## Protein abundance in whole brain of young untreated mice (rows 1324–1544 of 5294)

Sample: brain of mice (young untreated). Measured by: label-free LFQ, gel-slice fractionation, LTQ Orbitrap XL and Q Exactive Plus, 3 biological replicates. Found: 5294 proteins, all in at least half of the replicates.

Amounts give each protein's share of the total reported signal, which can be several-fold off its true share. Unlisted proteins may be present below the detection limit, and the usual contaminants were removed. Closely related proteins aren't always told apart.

| rank | symbol | protein name | share (ppm) |
| --- | --- | --- | --- |
| 1324 | Nudc | Nuclear migration protein nudC | 69 |
| 1325 | Plcxd3 | PI-PLC X domain-containing protein 3 | 68 |
| 1326 | Pdcd5 | Programmed cell death protein 5 | 68 |
| 1327 | Pepd | Xaa-Pro dipeptidase | 68 |
| 1328 | Ppp5c | Serine/threonine-protein phosphatase 5 | 68 |
| 1329 | Apc | Adenomatous polyposis coli protein | 68 |
| 1330 | Fermt2 | Fermitin family homolog 2 | 68 |
| 1331 | Astn1 | Astrotactin-1 | 68 |
| 1332 | Bcr | Breakpoint cluster region protein | 68 |
| 1333 | Rhob | Rho-related GTP-binding protein RhoB | 68 |
| 1334 | Nedd8 | Ubiquitin-like protein NEDD8 | 68 |
| 1335 | Ptms | Parathymosin | 68 |
| 1336 | Rps5 | Small ribosomal subunit protein uS7 | 68 |
| 1337 | Exoc1 | Exocyst complex component 1 | 68 |
| 1338 | Mpp3 | MAGUK p55 subfamily member 3 | 67 |
| 1339 | Sptbn4 | Spectrin beta chain | 67 |
| 1340 | Ftl1 | Ferritin light chain 1 | 67 |
| 1341 | Ufm1 | Ubiquitin-fold modifier 1 | 67 |
| 1342 | Bsg | Basigin | 67 |
| 1343 | Serpinb6 | Serpin B6 | 67 |
| 1344 | Arrb1 | Beta-arrestin-1 | 67 |
| 1345 | Stmn2 | Stathmin-2 | 67 |
| 1346 | Acot9/Acot10 | Acyl-coenzyme A thioesterase 9, mitochondrial | 67 |
| 1347 | Cox6b1 | Cytochrome c oxidase subunit 6B1 | 66 |
| 1348 | Smarcc2 | SWI/SNF complex subunit SMARCC2 | 66 |
| 1349 | Tmed10 | Transmembrane emp24 domain-containing protein 10 | 66 |
| 1350 | Gps1 | COP9 signalosome complex subunit 1 | 66 |
| 1351 | Cd81 | CD81 antigen | 66 |
| 1352 | Scamp3 | Secretory carrier-associated membrane protein 3 | 66 |
| 1353 | Fahd2a | Oxaloacetate tautomerase Fahd2a, mitochondrial | 66 |
| 1354 | Mog | Myelin-oligodendrocyte glycoprotein | 66 |
| 1355 | Fry | Protein furry homolog | 66 |
| 1356 | Rpl23 | Large ribosomal subunit protein uL14 | 66 |
| 1357 | Nefm | Neurofilament medium polypeptide | 66 |
| 1358 | Fdps | Farnesyl pyrophosphate synthase | 66 |
| 1359 | Tagln | Transgelin | 65 |
| 1360 | Nedd4 | E3 ubiquitin-protein ligase NEDD4 | 65 |
| 1361 | Guk1 | Guanylate kinase | 65 |
| 1362 | Cdc37 | Hsp90 co-chaperone Cdc37 | 65 |
| 1363 | Twf1 | Twinfilin-1 | 65 |
| 1364 | Lyrm4 | LYR motif-containing protein 4 | 65 |
| 1365 | Golga3 | Golgin subfamily A member 3 | 65 |
| 1366 | Scyl2 | SCY1-like protein 2 | 65 |
| 1367 | Actr1a | Alpha-centractin | 65 |
| 1368 | Hook3 | Protein Hook homolog 3 | 65 |
| 1369 | Cnksr2 | Connector enhancer of kinase suppressor of ras 2 | 65 |
| 1370 | Numbl | Numb-like protein | 64 |
| 1371 | Rdx | Radixin | 64 |
| 1372 | Dock4 | Dedicator of cytokinesis protein 4 | 64 |
| 1373 | Ube2i | SUMO-conjugating enzyme UBC9 | 64 |
| 1374 | Skt | Sickle tail protein | 64 |
| 1375 | Wdr13 | WD repeat-containing protein 13 | 64 |
| 1376 | Strn4 | Striatin-4 | 64 |
| 1377 | Dync1i2 | Cytoplasmic dynein 1 intermediate chain 2 | 64 |
| 1378 | Adcy9 | Adenylate cyclase type 9 | 64 |
| 1379 | Mapk8ip3 | C-Jun-amino-terminal kinase-interacting protein 3 | 64 |
| 1380 | Lin7c | Protein lin-7 homolog C | 64 |
| 1381 | Psd3 | PH and SEC7 domain-containing protein 3 | 64 |
| 1382 | Ndufb10 | NADH dehydrogenase [ubiquinone] 1 beta subcomplex subunit 10 | 64 |
| 1383 | Coro2b | Coronin-2B | 64 |
| 1384 | Btbd17 | BTB/POZ domain-containing protein 17 | 64 |
| 1385 | Clu | Clusterin | 63 |
| 1386 | Copg2 | Coatomer subunit gamma-2 | 63 |
| 1387 | Gclc | Glutamate--cysteine ligase catalytic subunit | 63 |
| 1388 | Apoo | MICOS complex subunit Mic26 | 63 |
| 1389 | Diaph2 | Protein diaphanous homolog 2 | 63 |
| 1390 | Cyp46a1 | Cholesterol 24-hydroxylase | 63 |
| 1391 | Tceal3 | Transcription elongation factor A protein-like 3 | 63 |
| 1392 | Purb | Transcriptional regulator protein Pur-beta | 63 |
| 1393 | Vwa5a | von Willebrand factor A domain-containing protein 5A | 63 |
| 1394 | Map1s | Microtubule-associated protein 1S | 63 |
| 1395 | Arhgap5 | Rho GTPase-activating protein 5 | 63 |
| 1396 | Mrtfb | Myocardin-related transcription factor B | 63 |
| 1397 | Gstk1 | Glutathione S-transferase kappa 1 | 63 |
| 1398 | Adgrl3 | Adhesion G protein-coupled receptor L3 | 63 |
| 1399 | Washc5 | WASH complex subunit 5 | 63 |
| 1400 | Blvra | Biliverdin reductase A | 63 |
| 1401 | Prepl | Prolyl endopeptidase-like | 62 |
| 1402 | Camsap3 | Calmodulin-regulated spectrin-associated protein 3 | 62 |
| 1403 | Ndufa5 | NADH dehydrogenase [ubiquinone] 1 alpha subcomplex subunit 5 | 62 |
| 1404 | Rps11 | Small ribosomal subunit protein uS17 | 62 |
| 1405 | Rpl14 | Large ribosomal subunit protein eL14 | 62 |
| 1406 | Get3 | ATPase GET3 | 62 |
| 1407 | Ctnnd1 | Catenin delta-1 | 62 |
| 1408 | Arfgap1 | ADP-ribosylation factor GTPase-activating protein 1 | 62 |
| 1409 | Gabarapl2 | Gamma-aminobutyric acid receptor-associated protein-like 2 | 62 |
| 1410 | Rps26 | Small ribosomal subunit protein eS26 | 62 |
| 1411 | Dip2c | Disco interacting protein 2 homolog C | 62 |
| 1412 | Syncrip | Heterogeneous nuclear ribonucleoprotein Q | 62 |
| 1413 | Aldh4a1 | Delta-1-pyrroline-5-carboxylate dehydrogenase, mitochondrial | 61 |
| 1414 | Hook1 | Protein Hook homolog 1 | 61 |
| 1415 | Anxa7 | Annexin A7 | 61 |
| 1416 | Dclk2 | Serine/threonine-protein kinase DCLK2 | 61 |
| 1417 | Rab8b | Ras-related protein Rab-8B | 61 |
| 1418 | Hycc2 | Hyccin 2 | 61 |
| 1419 | Sub1 | Activated RNA polymerase II transcriptional coactivator p15 | 60 |
| 1420 | Clasp1 | CLIP-associating protein 1 | 60 |
| 1421 | Ube2k | Ubiquitin-conjugating enzyme E2 K | 60 |
| 1422 | Scfd1 | Sec1 family domain-containing protein 1 | 60 |
| 1423 | Akap7 | A-kinase anchor protein 7 isoform gamma | 60 |
| 1424 | Rhog | Rho-related GTP-binding protein RhoG | 60 |
| 1425 | Ubxn6 | UBX domain-containing protein 6 | 60 |
| 1426 | Rab4b | Ras-related protein Rab-4B | 60 |
| 1427 | Myh14 | Myosin-14 | 60 |
| 1428 | Vac14 | Protein VAC14 homolog | 60 |
| 1429 | Hnrnpa2b1 | Heterogeneous nuclear ribonucleoproteins A2/B1 | 59 |
| 1430 | Atxn10 | Ataxin-10 | 59 |
| 1431 | Rnh1 | Ribonuclease inhibitor | 59 |
| 1432 | Rnf214 | RING finger protein 214 | 59 |
| 1433 | Dmtn | Dematin | 59 |
| 1434 | Prex1 | Phosphatidylinositol 3,4,5-trisphosphate-dependent Rac exchanger 1 protein | 59 |
| 1435 | Rpl10/Rpl10l | Large ribosomal subunit protein uL16 | 59 |
| 1436 | Gabbr2 | Gamma-aminobutyric acid type B receptor subunit 2 | 59 |
| 1437 | Vta1 | Vacuolar protein sorting-associated protein VTA1 homolog | 59 |
| 1438 | Sf3b1 | Splicing factor 3B subunit 1 | 59 |
| 1439 | Stam | Signal transducing adapter molecule 1 | 58 |
| 1440 | Arhgap32 | Rho GTPase-activating protein 32 | 58 |
| 1441 | Fus | RNA-binding protein FUS | 58 |
| 1442 | Opcml | Opioid binding protein/cell adhesion molecule-like | 58 |
| 1443 | Atxn2l | Ataxin-2-like protein | 58 |
| 1444 | Atp5mk | ATP synthase F(0) complex subunit k, mitochondrial | 58 |
| 1445 | Afg3l2 | Mitochondrial inner membrane m-AAA protease component AFG3L2 | 58 |
| 1446 | Tecpr1 | Tectonin beta-propeller repeat-containing protein 1 | 58 |
| 1447 | Dgkh | Diacylglycerol kinase eta | 58 |
| 1448 | Phpt1 | 14 kDa phosphohistidine phosphatase | 58 |
| 1449 | Arf4 | ADP-ribosylation factor 4 | 58 |
| 1450 | Sos1 | Son of sevenless homolog 1 | 57 |
| 1451 | Eif3l | Eukaryotic translation initiation factor 3 subunit L | 57 |
| 1452 | Sar1b | Small COPII coat GTPase SAR1B | 57 |
| 1453 | Grm2 | Metabotropic glutamate receptor 2 | 57 |
| 1454 | Slc24a2 | Sodium/potassium/calcium exchanger 2 | 57 |
| 1455 | Isyna1 | Inositol-3-phosphate synthase 1 | 57 |
| 1456 | Gdap1l1 | Ganglioside-induced differentiation-associated protein 1-like 1 | 57 |
| 1457 | Ufc1 | Ubiquitin-fold modifier-conjugating enzyme 1 | 57 |
| 1458 | Nln | Neurolysin, mitochondrial | 57 |
| 1459 | Exoc6b | Exocyst complex component 6B | 57 |
| 1460 | Diaph1 | Protein diaphanous homolog 1 | 57 |
| 1461 | Fbxo2 | F-box only protein 2 | 57 |
| 1462 | Akr7a2 | Aflatoxin B1 aldehyde reductase member 2 | 57 |
| 1463 | Llgl1 | Lethal(2) giant larvae protein homolog 1 | 57 |
| 1464 | Gria1 | Glutamate receptor 1 | 57 |
| 1465 | Ndufa7 | NADH dehydrogenase [ubiquinone] 1 alpha subcomplex subunit 7 | 57 |
| 1466 | Hcn2 | Potassium/sodium hyperpolarization-activated cyclic nucleotide-gated channel 2 | 57 |
| 1467 | Cacng8 | Voltage-dependent calcium channel gamma-8 subunit | 57 |
| 1468 | Ahcyl2 | Putative adenosylhomocysteinase 3 | 57 |
| 1469 | Ppp6r2 | Serine/threonine-protein phosphatase 6 regulatory subunit 2 | 56 |
| 1470 | Ube4b | Ubiquitin conjugation factor E4 B | 56 |
| 1471 | Larp1 | La-related protein 1 | 56 |
| 1472 | Arfgef1 | Brefeldin A-inhibited guanine nucleotide-exchange protein 1 | 56 |
| 1473 | Dnaja1 | DnaJ homolog subfamily A member 1 | 56 |
| 1474 | Brsk2 | Serine/threonine-protein kinase BRSK2 | 56 |
| 1475 | Pip4k2a | Phosphatidylinositol 5-phosphate 4-kinase type-2 alpha | 56 |
| 1476 | Bcas3 | BCAS3 microtubule associated cell migration factor | 56 |
| 1477 | Snx27 | Sorting nexin-27 | 56 |
| 1478 | Timm8a1/Timm8a2 | Mitochondrial import inner membrane translocase subunit Tim8 A | 56 |
| 1479 | Copz1 | Coatomer subunit zeta-1 | 56 |
| 1480 | Exoc5 | Exocyst complex component 5 | 56 |
| 1481 | Stum | Protein stum homolog | 56 |
| 1482 | Rab3b | Ras-related protein Rab-3B | 56 |
| 1483 | Naca | Nascent polypeptide-associated complex subunit alpha, muscle-specific form | 56 |
| 1484 | Omp | Olfactory marker protein | 55 |
| 1485 | Fah | Fumarylacetoacetase | 55 |
| 1486 | Clpp | ATP-dependent Clp protease proteolytic subunit, mitochondrial | 55 |
| 1487 | Tbck | TBC domain-containing protein kinase-like protein | 55 |
| 1488 | Baiap2 | BAR/IMD domain-containing adapter protein 2 | 55 |
| 1489 | Tprg1l | Tumor protein p63-regulated gene 1-like protein | 55 |
| 1490 | Vbp1 | Prefoldin subunit 3 | 55 |
| 1491 | Tpm3 | Tropomyosin alpha-3 chain | 55 |
| 1492 | Paics | Bifunctional phosphoribosylaminoimidazole carboxylase/phosphoribosylaminoimidazole succinocarboxamide synthetase | 55 |
| 1493 | Tanc2 | Protein TANC2 | 55 |
| 1494 | Tmod2 | Tropomodulin-2 | 55 |
| 1495 | Ahnak | AHNAK nucleoprotein | 55 |
| 1496 | Stk39 | STE20/SPS1-related proline-alanine-rich protein kinase | 55 |
| 1497 | Vps11 | Vacuolar protein sorting-associated protein 11 homolog | 55 |
| 1498 | Aldh18a1 | Delta-1-pyrroline-5-carboxylate synthase | 55 |
| 1499 | Sh3gl1 | Endophilin-A2 | 55 |
| 1500 | Dtd1 | D-aminoacyl-tRNA deacylase 1 | 55 |
| 1501 | Abhd12 | Lysophosphatidylserine lipase ABHD12 | 55 |
| 1502 | Sez6l2 | Seizure 6-like protein 2 | 54 |
| 1503 | Rpl27a | Large ribosomal subunit protein uL15 | 54 |
| 1504 | Cyria | CYFIP-related Rac1 interactor A | 54 |
| 1505 | Rpl17 | Large ribosomal subunit protein uL22 | 54 |
| 1506 | Cryz | Quinone oxidoreductase | 54 |
| 1507 | Acadm | Medium-chain specific acyl-CoA dehydrogenase, mitochondrial | 54 |
| 1508 | Txndc5 | Thioredoxin domain-containing protein 5 | 54 |
| 1509 | Apmap | Adipocyte plasma membrane-associated protein | 54 |
| 1510 | Nudt21 | Cleavage and polyadenylation specificity factor subunit 5 | 54 |
| 1511 | Slc30a3 | Probable proton-coupled zinc antiporter SLC30A3 | 54 |
| 1512 | Nrdc | Nardilysin | 54 |
| 1513 | Nptx1 | Neuronal pentraxin-1 | 54 |
| 1514 | Tmx4 | Thioredoxin-related transmembrane protein 4 | 54 |
| 1515 | Nedd4l | E3 ubiquitin-protein ligase NEDD4-like | 54 |
| 1516 | Rab21 | Ras-related protein Rab-21 | 54 |
| 1517 | Ncald | Neurocalcin-delta | 54 |
| 1518 | Dync1li2 | Cytoplasmic dynein 1 light intermediate chain 2 | 54 |
| 1519 | Gabra1 | Gamma-aminobutyric acid receptor subunit alpha-1 | 54 |
| 1520 | Acot2 | Acyl-coenzyme A thioesterase 2, mitochondrial | 54 |
| 1521 | Esyt2 | Extended synaptotagmin-2 | 54 |
| 1522 | Gga3 | ADP-ribosylation factor-binding protein GGA3 | 54 |
| 1523 | Prkar1a | cAMP-dependent protein kinase type I-alpha regulatory subunit | 53 |
| 1524 | Ddx6 | Probable ATP-dependent RNA helicase DDX6 | 53 |
| 1525 | Pik3r4 | Phosphoinositide 3-kinase regulatory subunit 4 | 53 |
| 1526 | Acot11 | Acyl-coenzyme A thioesterase 11 | 53 |
| 1527 | Nfs1 | Cysteine desulfurase | 53 |
| 1528 | Fsd1 | Fibronectin type III and SPRY domain-containing protein 1 | 53 |
| 1529 | Prodh | Proline dehydrogenase 1, mitochondrial | 53 |
| 1530 | Prkacb | cAMP-dependent protein kinase catalytic subunit beta | 53 |
| 1531 | Wfs1 | Wolframin | 53 |
| 1532 | Neo1 | Neogenin | 53 |
| 1533 | H2bc12/H2bc4/H2bc9/… | Histone H2B type 1-K | 53 |
| 1534 | Ndufs6 | NADH dehydrogenase [ubiquinone] iron-sulfur protein 6, mitochondrial | 53 |
| 1535 | Sumo2 | Small ubiquitin-related modifier 2 | 53 |
| 1536 | Ndufs8 | NADH dehydrogenase [ubiquinone] iron-sulfur protein 8, mitochondrial | 53 |
| 1537 | Tceal5 | Transcription elongation factor A protein-like 5 | 53 |
| 1538 | Thnsl1 | Threonine synthase-like 1 | 53 |
| 1539 | S100a13 | Protein S100-A13 | 53 |
| 1540 | Nisch | Nischarin | 53 |
| 1541 | Tbcb | Tubulin-folding cofactor B | 53 |
| 1542 | Acsl3 | Fatty acid CoA ligase Acsl3 | 53 |
| 1543 | Mical3 | [F-actin]-monooxygenase MICAL3 | 53 |
| 1544 | Cdipt | CDP-diacylglycerol--inositol 3-phosphatidyltransferase | 52 |